== OCIAD1 – OCIA domain-containing protein 1, Sus scrofa ==

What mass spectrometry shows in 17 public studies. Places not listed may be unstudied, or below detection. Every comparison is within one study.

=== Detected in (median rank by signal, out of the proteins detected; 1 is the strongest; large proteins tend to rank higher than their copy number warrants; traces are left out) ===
- anterior pituitary cells	#770 of 6400 (1 study)
- right ventricle	#730 of 5000 (1 study)
- right atrium	#760 of 5200 (1 study)
- left ventricle	#790 of 5000 (1 study)
- left atrium	#850 of 5200 (1 study)
- heart	#700 of 2400 (1 study)
- caudate nucleus	#1100 of 5100 (1 study)
- pancreatic ductal organoids	#1600 of 8300 (1 study)
- longissimus dorsi muscle	#1400 of 5100 (1 study)
- cerebral cortex	#1400 of 4600 (1 study)
- lung	#1600 of 6100 (1 study)
- pancreas	#1700 of 6500 (2 studies, 1700 to 1800)
- heart	#900 of 1400 (1 study)
- heart left ventricle	#880 of 1300 (1 study)
- pituitary gland	#2000 of 6400 (1 study)
- liver	#1200 of 1900 (1 study)
- granulosa cells	#1900 of 3700 (2 studies, 1200 to 2700)
- skeletal muscle	#1900 of 3000 (1 study)
- peripheral blood mononuclear cells	#2000 of 2800 (1 study)

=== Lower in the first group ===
- 6 months vs 0 months old, small-body Lijiang pigs — longissimus dorsi muscle of small-body Lijiang pigs — 1.7× (n=3)